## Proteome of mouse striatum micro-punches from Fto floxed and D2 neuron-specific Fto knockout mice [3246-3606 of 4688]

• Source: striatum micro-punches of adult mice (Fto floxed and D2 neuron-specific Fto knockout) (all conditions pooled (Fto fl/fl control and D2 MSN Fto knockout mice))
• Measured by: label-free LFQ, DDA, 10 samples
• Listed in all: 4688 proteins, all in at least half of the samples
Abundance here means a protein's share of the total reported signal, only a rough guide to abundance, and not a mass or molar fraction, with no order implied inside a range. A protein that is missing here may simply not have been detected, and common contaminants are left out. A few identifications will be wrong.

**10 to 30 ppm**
Abcg2 (Broad substrate specificity ATP-binding cassette transporter ABCG2) [Q7TMS5]; Abhd10 (Palmitoyl-protein thioesterase ABHD10, mitochondrial) [Q6PE15]; Adam11 (Disintegrin and metalloproteinase domain-containing protein 11) [Q9R1V4]; Adcy2 (Adenylate cyclase type 2) [Q80TL1]; Agpat5 (1-acyl-sn-glycerol-3-phosphate acyltransferase epsilon) [Q9D1E8]; Aida (Axin interactor, dorsalization-associated protein) [Q8C4Q6]; Anapc2 (Anaphase-promoting complex subunit 2) [Q8BZQ7]; Ankrd17 (Ankyrin repeat domain-containing protein 17) [Q99NH0]; Ankrd34b (Ankyrin repeat domain-containing protein 34B) [Q3UUF8]; Anxa11 (Annexin A11) [P97384]; Arhgap6 (Rho GTPase-activating protein 6) [O54834]; Ate1 (Arginyl-tRNA--protein transferase 1) [Q9Z2A5]; Atg9a (Autophagy-related protein 9A) [Q68FE2]; Atpaf1 (ATP synthase mitochondrial F1 complex assembly factor 1) [Q811I0]; Atrx (Transcriptional regulator ATRX) [Q61687]; AW551984 (von Willebrand factor A domain-containing protein 5A) [Q8BGF0]; Bcat2 (Branched-chain-amino-acid aminotransferase, mitochondrial) [O35855]; Bckdha (2-oxoisovalerate dehydrogenase subunit alpha, mitochondrial) [P50136]; Bltp1 (Bridge-like lipid transfer protein family member 1) [A2AAE1]; C1qa (Complement C1q subcomponent subunit A) [P98086]; C1ql3 (Complement C1q-like protein 3) [Q9ESN4]; Cables2 (CDK5 and ABL1 enzyme substrate 2) [Q8K3M5].
Camk2n1 (Calcium/calmodulin-dependent protein kinase II inhibitor 1) [Q6QWF9]; Capn1 (Calpain-1 catalytic subunit) [O35350]; Cdc16 (Cell division cycle protein 16 homolog) [Q8R349]; Clic1 (Chloride intracellular channel protein 1) [Q9Z1Q5]; Clstn3 (Calsyntenin-3) [Q99JH7]; Cmc1 (COX assembly mitochondrial protein homolog) [Q9CPZ8]; Cmip (C-Maf-inducing protein) [Q9D486]; Cmtr1 (Cap-specific mRNA (nucleoside-2'-O-)-methyltransferase 1) [Q9DBC3]; Coa6 (Cytochrome c oxidase assembly factor 6 homolog) [Q8BGD8]; Cp (Ceruloplasmin) [Q61147]; Cryzl1 (Quinone oxidoreductase-like protein 1) [Q921W4]; Csnk1e (Casein kinase I isoform epsilon) [Q9JMK2]; Ctsa (Lysosomal protective protein) [P16675]; Cuedc2 (CUE domain-containing protein 2) [Q9CXX9]; Custos (Protein CUSTOS) [Q3UY34]; Cxadr (Coxsackievirus and adenovirus receptor homolog) [P97792]; Dap3 (Small ribosomal subunit protein mS29) [Q9ER88]; Dhx30 (ATP-dependent RNA helicase DHX30) [Q99PU8]; Dnah8 (Dynein axonemal heavy chain 8) [Q91XQ0]; Dusp15 (Dual specificity protein phosphatase 15) [Q8R4V2]; Ecsit (Evolutionarily conserved signaling intermediate in Toll pathway, mitochondrial) [Q9QZH6]; Eif2b5 (Translation initiation factor eIF2B subunit epsilon) [Q8CHW4].
Emc3 (ER membrane protein complex subunit 3) [Q99KI3]; Erbin (Erbin) [Q80TH2]; Fam117b (Protein FAM117B) [Q3U3E2]; Ferry3 (FERRY endosomal RAB5 effector complex subunit 3) [Q91YN0]; Fkbp1b (Peptidyl-prolyl cis-trans isomerase FKBP1B) [Q9Z2I2]; Flrt2 (Leucine-rich repeat transmembrane protein FLRT2) [Q8BLU0]; Fmnl1 (Formin-like protein 1) [Q9JL26]; Frmd8 (FERM domain-containing protein 8) [Q3UFK8]; Fyttd1 (UAP56-interacting factor) [Q91Z49]; G3bp1 (Ras GTPase-activating protein-binding protein 1) [P97855]; Gabarap (Gamma-aminobutyric acid receptor-associated protein) [Q9DCD6]; Gatm (Glycine amidinotransferase, mitochondrial) [Q9D964]; Gba2 (Non-lysosomal glucosylceramidase) [Q69ZF3]; Gfod1 (Glucose-fructose oxidoreductase domain-containing protein 1) [Q3UHD2]; Gfra2 (GDNF family receptor alpha-2) [O08842]; Gpc4 (Glypican-4) [P51655]; Gpt (Alanine aminotransferase 1) [Q8QZR5]; Grin2a (Glutamate receptor ionotropic, NMDA 2A) [P35436]; Hapln2 (Hyaluronan and proteoglycan link protein 2) [Q9ESM3]; Hccs (Holocytochrome c-type synthase) [P53702]; Hdac11 (Histone deacetylase 11) [Q91WA3]; Hdac6 (Protein deacetylase HDAC6) [Q9Z2V5].
Hmgcs1 (Hydroxymethylglutaryl-CoA synthase, cytoplasmic) [Q8JZK9]; Iqgap2 (Ras GTPase-activating-like protein IQGAP2) [Q3UQ44]; Irs2 (Insulin receptor substrate 2) [P81122]; Itch (E3 ubiquitin-protein ligase Itchy) [Q8C863]; Itgb2 (Integrin beta-2) [P11835]; Jph1 (Junctophilin-1) [Q9ET80]; Kcnip4 (Kv channel-interacting protein 4) [Q6PHZ8]; Kif3c (Kinesin-like protein KIF3C) [O35066]; Kit (Mast/stem cell growth factor receptor Kit) [P05532]; Lage3 (EKC/KEOPS complex subunit Lage3) [Q9CR70]; Lamtor3 (Ragulator complex protein LAMTOR3) [O88653]; Lrrc73 (Leucine-rich repeat-containing protein 73) [B2RWC4]; Lrsam1 (E3 ubiquitin-protein ligase LRSAM1) [Q80ZI6]; Lsm3 (U6 snRNA-associated Sm-like protein LSm3) [P62311]; Lsm4 (U6 snRNA-associated Sm-like protein LSm4) [Q9QXA5]; Luc7l3 (Luc7-like protein 3) [Q5SUF2]; Lyplal1 (Lysophospholipase-like protein 1) [Q3UFF7]; Map2k7 (Dual specificity mitogen-activated protein kinase kinase 7) [Q8CE90]; Mapk9 (Mitogen-activated protein kinase 9) [Q9WTU6]; Mbnl1 (Muscleblind-like protein 1) [Q9JKP5]; Mctp1 (Multiple C2 and transmembrane domain-containing protein 1) [E9PV86]; Mib1 (E3 ubiquitin-protein ligase MIB1) [Q80SY4].
Mrpl37 (Large ribosomal subunit protein mL37) [Q921S7]; Mrpl39 (Large ribosomal subunit protein mL39) [Q9JKF7]; Mrpl40 (Large ribosomal subunit protein mL40) [Q9Z2Q5]; Mrps34 (Small ribosomal subunit protein mS34) [Q9JIK9]; Mtfp1 (Mitochondrial fission process protein 1) [Q9CRB8]; Mtmr9 (Myotubularin-related protein 9) [Q9Z2D0]; Mtres1 (Mitochondrial transcription rescue factor 1) [Q9CQF4]; Mvp (Major vault protein) [Q9EQK5]; Mylk (Myosin light chain kinase, smooth muscle) [Q6PDN3]; Naa35 (N-alpha-acetyltransferase 35, NatC auxiliary subunit) [Q6PHQ8]; Nck1 (SH2/SH3 adapter protein Nck1) [Q99M51]; Ncln (BOS complex subunit NCLN) [Q8VCM8]; Nek9 (Serine/threonine-protein kinase Nek9) [Q8K1R7]; Nhlrc2 (NHL repeat-containing protein 2) [Q8BZW8]; Nipa1 (Magnesium transporter NIPA1) [Q8BHK1]; Nolc1 (Nucleolar and coiled-body phosphoprotein 1) [E9Q5C9]; Nr3c1 (Glucocorticoid receptor) [P06537]; Nufip2 (FMR1-interacting protein NUFIP2) [Q5F2E7]; Nup153 (Nuclear pore complex protein Nup153) [E9Q3G8]; Nup210 (Nuclear pore membrane glycoprotein 210) [Q9QY81]; Nup54 (Nuclear pore complex protein Nup54) [Q8BTS4]; Ofd1 (Centriole and centriolar satellite protein OFD1) [Q80Z25].
Ogfr (Opioid growth factor receptor) [Q99PG2]; Olfm2 (Noelin-2) [Q8BM13]; Osgep (tRNA N6-adenosine threonylcarbamoyltransferase) [Q8BWU5]; Pcyox1l (Prenylcysteine oxidase 1-like) [Q8C7K6]; Pde1c (Dual specificity calcium/calmodulin-dependent 3',5'-cyclic nucleotide phosphodiesterase 1C) [Q64338]; Pde4d (3',5'-cyclic-AMP phosphodiesterase 4D) [Q01063]; Pdlim1 (PDZ and LIM domain protein 1) [O70400]; Pgap1 (GPI inositol-deacylase) [Q3UUQ7]; Phkb (Phosphorylase b kinase regulatory subunit beta) [Q7TSH2]; Phlpp1 (PH domain leucine-rich repeat-containing protein phosphatase 1) [Q8CHE4]; Pigs (GPI-anchor transamidase component PIGS) [Q6PD26]; Pik3ca (Phosphatidylinositol 4,5-bisphosphate 3-kinase catalytic subunit alpha isoform) [P42337]; Plcxd3 (PI-PLC X domain-containing protein 3) [Q8BLJ3]; Plekha6 (Pleckstrin homology domain-containing family A member 6) [Q7TQG1]; Plppr1 (Phospholipid phosphatase-related protein type 1) [Q8BFZ2]; Plxnd1 (Plexin-D1) [Q3UH93]; Poldip2 (Polymerase delta-interacting protein 2) [Q91VA6]; Ppfia4 (Liprin-alpha 4) [B8QI36]; Pptc7 (Protein phosphatase PTC7 homolog) [Q6NVE9]; Prodh (Proline dehydrogenase 1, mitochondrial) [Q9WU79]; Ptcd3 (Small ribosomal subunit protein mS39) [Q14C51]; Ptprj (Receptor-type tyrosine-protein phosphatase eta) [Q64455].
Q9CRC3 (UPF0235 protein C15orf40 homolog); Rab22a (Ras-related protein Rab-22A) [P35285]; Rab2b (Ras-related protein Rab-2B) [P59279]; Rab3ip (Rab-3A-interacting protein) [Q68EF0]; Ralgapb (Ral GTPase-activating protein subunit beta) [Q8BQZ4]; Rasa3 (Ras GTPase-activating protein 3) [Q60790]; Rbck1 (RanBP-type and C3HC4-type zinc finger-containing protein 1) [Q9WUB0]; Rbm12 (RNA-binding protein 12) [Q8R4X3]; Rmdn1 (Regulator of microtubule dynamics protein 1) [Q9DCV4]; Rpgr (X-linked retinitis pigmentosa GTPase regulator) [Q9R0X5]; Rpl37a (Large ribosomal subunit protein eL43) [P61514]; Rprd1b (Regulation of nuclear pre-mRNA domain-containing protein 1B) [Q9CSU0]; Sars2 (Serine--tRNA ligase, mitochondrial) [Q9JJL8]; Sart1 (U4/U6.U5 tri-snRNP-associated protein 1) [Q9Z315]; Sdc4 (Syndecan-4) [O35988]; Sephs1 (Selenide, water dikinase 1) [Q8BH69]; Shfl (Shiftless antiviral inhibitor of ribosomal frameshifting protein homolog) [Q8CAK3]; Shmt2 (Serine hydroxymethyltransferase, mitochondrial) [Q9CZN7]; Shoc2 (Leucine-rich repeat protein SHOC-2) [O88520]; Shroom1 (Protein Shroom1) [Q5SX79]; Skic8 (Superkiller complex protein 8) [Q9ERF3]; Slc44a2 (Choline transporter-like protein 2) [Q8BY89].
Slc4a1 (Band 3 anion transport protein) [P04919]; Slc7a6os (Probable RNA polymerase II nuclear localization protein SLC7A6OS) [Q7TPE5]; Smarca5 (SWI/SNF-related matrix-associated actin-dependent regulator of chromatin subfamily A member 5) [Q91ZW3]; Snf8 (Vacuolar-sorting protein SNF8) [Q9CZ28]; Snrpg (Small nuclear ribonucleoprotein G) [P62309]; Son (Protein SON) [Q9QX47]; Spon1 (Spondin-1) [Q8VCC9]; Srrm1 (Serine/arginine repetitive matrix protein 1) [Q52KI8]; Srsf5 (Serine/arginine-rich splicing factor 5) [O35326]; Ssrp1 (FACT complex subunit SSRP1) [Q08943]; Sugp2 (SURP and G-patch domain-containing protein 2) [Q8CH09]; Sumo1 (Small ubiquitin-related modifier 1) [P63166]; Synpo2 (Synaptopodin-2) [Q91YE8]; Tbc1d15 (TBC1 domain family member 15) [Q9CXF4]; Tbrg4 (FAST kinase domain-containing protein 4) [Q91YM4]; Tiam1 (Rho guanine nucleotide exchange factor TIAM1) [Q60610]; Tmem121b (Transmembrane protein 121B) [Q99MX7]; Tmem126a (Transmembrane protein 126A) [Q9D8Y1]; Tmem33 (Transmembrane protein 33) [Q9CR67]; Tmem9 (Proton-transporting V-type ATPase complex assembly regulator TMEM9) [Q9CR23]; Tnpo1 (Transportin-1) [Q8BFY9]; Top2b (DNA topoisomerase 2-beta) [Q64511].
Tpbg (Trophoblast glycoprotein) [Q9Z0L0]; Trappc5 (Trafficking protein particle complex subunit 5) [Q9CQA1]; Tsc22d4 (TSC22 domain family protein 4) [Q9EQN3]; Ttbk1 (Tau-tubulin kinase 1) [Q6PCN3]; Ttc3 (E3 ubiquitin-protein ligase TTC3) [O88196]; U2surp (U2 snRNP-associated SURP motif-containing protein) [Q6NV83]; Ube4b (Ubiquitin conjugation factor E4 B) [Q9ES00]; Ubl3 (Ubiquitin-like protein 3) [Q9Z2M6]; Uqcc2 (Ubiquinol-cytochrome c reductase complex assembly factor 2) [Q9CQY6]; Usp30 (Ubiquitin carboxyl-terminal hydrolase 30) [Q3UN04]; Usp32 (Ubiquitin carboxyl-terminal hydrolase 32) [F8VPZ3]; Usp4 (Ubiquitin carboxyl-terminal hydrolase 4) [P35123]; Vps8 (Vacuolar protein sorting-associated protein 8 homolog) [Q0P5W1]; Wdr82 (WD repeat-containing protein 82) [Q8BFQ4]; Wdr91 (WD repeat-containing protein 91) [Q7TMQ7]; Yme1l1 (ATP-dependent zinc metalloprotease YME1L1) [O88967]; Ythdf3 (YTH domain-containing family protein 3) [Q8BYK6]; Zfp334 (Zinc finger protein 334) [A2A4U6].

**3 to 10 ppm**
Aamp (Angio-associated migratory cell protein) [Q3TJ22]; Abcf3 (ATP-binding cassette sub-family F member 3) [Q8K268]; Acot2 (Acyl-coenzyme A thioesterase 2, mitochondrial) [Q9QYR9]; Adgrb2 (Adhesion G protein-coupled receptor B2) [Q8CGM1]; Adpgk (ADP-dependent glucokinase) [Q8VDL4]; Akt1 (RAC-alpha serine/threonine-protein kinase) [P31750]; Aldh1a7 (Aldehyde dehydrogenase, cytosolic 1) [O35945]; Als2 (Alsin) [Q920R0]; Anxa2 (Annexin A2) [P07356].
Apoa2 (Apolipoprotein A-II) [P09813]; Arhgef17 (Rho guanine nucleotide exchange factor 17) [Q80U35]; Arl6ip1 (ADP-ribosylation factor-like protein 6-interacting protein 1) [Q9JKW0]; Arvcf (Splicing regulator ARVCF) [P98203]; Atg16l1 (Autophagy-related protein 16-1) [Q8C0J2]; Atp8a2 (Phospholipid-transporting ATPase IB) [P98200]; Bag4 (BAG family molecular chaperone regulator 4) [Q8CI61]; Bcar1 (Breast cancer anti-estrogen resistance protein 1) [Q61140]; Becn1 (Beclin-1) [O88597].
Bloc1s1 (Biogenesis of lysosome-related organelles complex 1 subunit 1) [O55102]; Bnip1 (Vesicle transport protein SEC20) [Q6QD59]; Bola3 (BolA-like protein 3) [Q8CEI1]; Borcs5 (BLOC-1-related complex subunit 5) [Q9D920]; Brcc3 (Lys-63-specific deubiquitinase BRCC36) [P46737]; Bri3bp (BRI3-binding protein) [Q8BXV2]; Cacna1c (Voltage-dependent L-type calcium channel subunit alpha-1C) [A0A087WQT9]; Cast (Calpastatin) [P51125]; Cavin1 (Caveolae-associated protein 1) [O54724].
Cbarp (Voltage-dependent calcium channel beta subunit-associated regulatory protein) [Q66L44]; Ccdc47 (PAT complex subunit CCDC47) [Q9D024]; Cfap418 (Cilia- and flagella-associated protein 418) [Q3UJP5]; Cirbp (Cold-inducible RNA-binding protein) [P60824]; Clcn3 (H(+)/Cl(-) exchange transporter 3) [P51791]; Clcn4 (H(+)/Cl(-) exchange transporter 4) [Q61418]; Clpx (ATP-dependent clpX-like chaperone, mitochondrial) [Q9JHS4]; Cmbl (Carboxymethylenebutenolidase homolog) [Q8R1G2]; Cnst (Consortin) [Q8CBC4].
Cntnap4 (Contactin-associated protein-like 4) [Q99P47]; Commd3 (COMM domain-containing protein 3) [Q63829]; Cox7a2l (Cytochrome c oxidase subunit 7A2-like, mitochondrial) [Q61387]; Cpsf7 (Cleavage and polyadenylation specificity factor subunit 7) [Q8BTV2]; Cpt1c (Palmitoyl thioesterase CPT1C) [Q8BGD5]; Cpt2 (Carnitine O-palmitoyltransferase 2, mitochondrial) [P52825]; Cr1l (Complement component receptor 1-like protein) [Q64735]; Crtac1 (Cartilage acidic protein 1) [Q8R555]; Cspg4 (Chondroitin sulfate proteoglycan 4) [Q8VHY0].
Cyth2 (Cytohesin-2) [P63034]; Dad1 (Dolichyl-diphosphooligosaccharide--protein glycosyltransferase subunit DAD1) [P61804]; Dcun1d1 (DCN1-like protein 1) [Q9QZ73]; Dennd10 (DENN domain-containing protein 10) [Q9D8N2]; Dmac2l (ATP synthase subunit s, mitochondrial) [Q9CRA7]; Dph1 (2-(3-amino-3-carboxypropyl)histidine synthase subunit 1) [Q5NCQ5]; Dynlt1 (Dynein light chain Tctex-type 1) [P51807]; Elavl4 (ELAV-like protein 4) [Q61701]; Elp4 (Elongator complex protein 4) [Q9ER73].
Esyt1 (Extended synaptotagmin-1) [Q3U7R1]; Faah (Fatty-acid amide hydrolase 1) [O08914]; Fbxo3 (F-box only protein 3) [Q9DC63]; Fcsk (L-fucose kinase) [Q7TMC8]; Frrs1l (DOMON domain-containing protein FRRS1L) [B1AXV0]; Fryl (FRY like transcription coactivator) [F8VQ05]; Gatb (Glutamyl-tRNA(Gln) amidotransferase subunit B, mitochondrial) [Q99JT1]; Gcat (2-amino-3-ketobutyrate coenzyme A ligase, mitochondrial) [O88986]; Gprasp1 (G-protein coupled receptor-associated sorting protein 1) [Q5U4C1].
Gsdme (Gasdermin-E) [Q9Z2D3]; Hectd3 (E3 ubiquitin-protein ligase HECTD3) [Q3U487]; Hm13 (Signal peptide peptidase) [Q9D8V0]; Ift22 (Intraflagellar transport protein 22 homolog) [Q9DAI2]; Ilk (Scaffold protein ILK) [O55222]; Ilvbl (2-hydroxyacyl-CoA lyase 2) [Q8BU33]; Iqgap1 (Ras GTPase-activating-like protein IQGAP1) [Q9JKF1]; Irf2bp2 (Interferon regulatory factor 2-binding protein 2) [E9Q1P8]; Islr2 (Immunoglobulin superfamily containing leucine-rich repeat protein 2) [Q5RKR3].
Jakmip1 (Janus kinase and microtubule-interacting protein 1) [Q8BVL9]; Lmbrd2 (G-protein coupled receptor-associated protein LMBRD2) [Q8C561]; Lrrc8d (Volume-regulated anion channel subunit LRRC8D) [Q8BGR2]; Lsm14a (Protein LSM14 homolog A) [Q8K2F8]; Maea (E3 ubiquitin-protein transferase MAEA) [Q4VC33]; Man2c1 (Alpha-mannosidase 2C1) [Q91W89]; Mcf2l (Guanine nucleotide exchange factor DBS) [Q64096]; Mfsd6 (Major facilitator superfamily domain-containing protein 6) [Q8CBH5]; Mia2 (Melanoma inhibitory activity protein 2) [Q91ZV0].
Micos10 (MICOS complex subunit Mic10) [Q7TNS2]; Mogs (Mannosyl-oligosaccharide glucosidase) [Q80UM7]; Mpdz (Multiple PDZ domain protein) [Q8VBX6]; Mrpl14 (Large ribosomal subunit protein uL14m) [Q9D1I6]; Mrpl49 (Large ribosomal subunit protein mL49) [Q9CQ40]; Mrps21 (Small ribosomal subunit protein bS21m) [P58059]; Mrps31 (Small ribosomal subunit protein mS31) [Q61733]; Mrps9 (Small ribosomal subunit protein uS9m) [Q9D7N3]; Mturn (Maturin) [Q8CGA4].
Naa30 (N-alpha-acetyltransferase 30) [Q8CES0]; Naa50 (N-alpha-acetyltransferase 50) [Q6PGB6]; Nacad (NAC-alpha domain-containing protein 1) [Q5SWP3]; Ndufaf5 (Arginine-hydroxylase NDUFAF5, mitochondrial) [A2APY7]; Nemf (Ribosome quality control complex subunit NEMF) [Q8CCP0]; Niban2 (Protein Niban 2) [Q8R1F1]; Nid2 (Nidogen-2) [O88322]; Nrdc (Nardilysin) [Q8BHG1]; Nub1 (NEDD8 ultimate buster 1) [P54729].
Nucb2 (Nucleobindin-2) [P81117]; Nudt18 (8-oxo-dGDP phosphatase NUDT18) [Q3U2V3]; Nudt9 (ADP-ribose pyrophosphatase, mitochondrial) [Q8BVU5]; Nup205 (Nucleoporin 205) [B9EJ54]; Nyap2 (Neuronal tyrosine-phosphorylated phosphoinositide-3-kinase adapter 2) [Q8BM65]; P2ry12 (P2Y purinoceptor 12) [Q9CPV9]; P33monox (Putative monooxygenase p33MONOX) [Q9DBN4]; Pak5 (Serine/threonine-protein kinase PAK 5) [Q8C015]; Parp1 (Poly [ADP-ribose] polymerase 1) [P11103].
Parp14 (Protein mono-ADP-ribosyltransferase PARP14) [Q2EMV9]; Parva (Alpha-parvin) [Q9EPC1]; Pik3r1 (Phosphatidylinositol 3-kinase regulatory subunit alpha) [P26450]; Pikfyve (1-phosphatidylinositol 3-phosphate 5-kinase) [Q9Z1T6]; Polr2a (DNA-directed RNA polymerase II subunit RPB1) [P08775]; Ppih (Peptidyl-prolyl cis-trans isomerase) [A2BGI9]; Ppip5k1 (Inositol hexakisphosphate and diphosphoinositol-pentakisphosphate kinase 1) [A2ARP1]; Ppp2r5c (Serine/threonine-protein phosphatase 2A 56 kDa regulatory subunit gamma isoform) [Q60996]; Ppp6c (Serine/threonine-protein phosphatase 6 catalytic subunit) [Q9CQR6].
Prkag1 (5'-AMP-activated protein kinase subunit gamma-1) [O54950]; Psme3 (Proteasome activator complex subunit 3) [P61290]; Pten (Phosphatidylinositol 3,4,5-trisphosphate 3-phosphatase and dual-specificity protein phosphatase PTEN) [O08586]; Ptpmt1 (Phosphatidylglycerophosphatase and protein-tyrosine phosphatase 1) [Q66GT5]; QNG1 (Queuosine 5'-phosphate N-glycosylase/hydrolase) [G3X8U3]; Rab31 (Ras-related protein Rab-31) [Q921E2]; Rabgef1 (Rab5 GDP/GTP exchange factor) [Q9JM13]; Rad50 (DNA repair protein RAD50) [P70388]; Ranbp10 (Ran-binding protein 10) [Q6VN19].
Reep1 (Receptor expression-enhancing protein 1) [Q8BGH4]; Rgs7bp (Regulator of G-protein signaling 7-binding protein) [Q8BQP9]; Rilpl1 (RILP-like protein 1) [Q9JJC6]; Rims3 (Regulating synaptic membrane exocytosis protein 3) [Q80U57]; Rnf20 (E3 ubiquitin-protein ligase BRE1A) [Q5DTM8]; Rpap3 (RNA polymerase II-associated protein 3) [Q9D706]; Rpl36a (Large ribosomal subunit protein eL42) [P83882]; Rragb (Ras-related GTP-binding protein B) [Q6NTA4]; Rras2 (Ras-related protein R-Ras2) [P62071].
Rundc3b (RUN domain-containing protein 3B) [Q6PDC0]; Scamp4 (Secretory carrier-associated membrane protein 4) [Q9JKV5]; Scfd2 (Sec1 family domain-containing protein 2) [Q8BTY8]; Shtn1 (Shootin-1) [Q8K2Q9]; Slc18a3 (Vesicular acetylcholine transporter) [O35304]; Smarcd1 (SWI/SNF-related matrix-associated actin-dependent regulator of chromatin subfamily D member 1) [Q61466]; Smyd5 (Protein-lysine N-trimethyltransferase SMYD5) [Q3TYX3]; Snrk (SNF-related serine/threonine-protein kinase) [Q8VDU5]; Spen (Msx2-interacting protein) [Q62504].
Sqor (Sulfide:quinone oxidoreductase, mitochondrial) [Q9R112]; Sra1 (Steroid receptor RNA activator 1) [Q80VJ2]; Srgap1 (SLIT-ROBO Rho GTPase-activating protein 1) [Q91Z69]; Stat3 (Signal transducer and activator of transcription 3) [P42227]; Stau1 (Double-stranded RNA-binding protein Staufen homolog 1) [Q9Z108]; Them4 (Acyl-coenzyme A thioesterase THEM4) [Q3UUI3]; Thnsl2 (Threonine synthase-like 2) [Q80W22]; Thyn1 (Thymocyte nuclear protein 1) [Q91YJ3]; Tlnrd1 (Talin rod domain-containing protein 1) [Q9ERE8].
Tmem43 (Transmembrane protein 43) [Q9DBS1]; Trappc14 (Trafficking protein particle complex subunit 14) [Q3UTZ3]; Trmu (Mitochondrial tRNA-specific 2-thiouridylase 1) [Q9DAT5]; Trpm3 (Transient receptor potential cation channel subfamily M member 3) [J9SQF3]; Ttc38 (Tetratricopeptide repeat protein 38) [A3KMP2]; Ttn (Titin) [A2ASS6]; Ube2r2 (Ubiquitin-conjugating enzyme E2 R2) [Q6ZWZ2]; Uckl1 (Uridine-cytidine kinase-like 1) [Q91YL3]; Vamp4 (Vesicle-associated membrane protein 4) [O70480].
Vps33a (Vacuolar protein sorting-associated protein 33A) [Q9D2N9]; Wdr17 (WD repeat domain 17) [H3BLI8]; Wdr20 (WD repeat-containing protein 20) [Q9D5R2]; Wrnip1 (ATPase WRNIP1) [Q91XU0]; Zdbf2 (DBF4-type zinc finger-containing protein 2 homolog) [Q5SS00].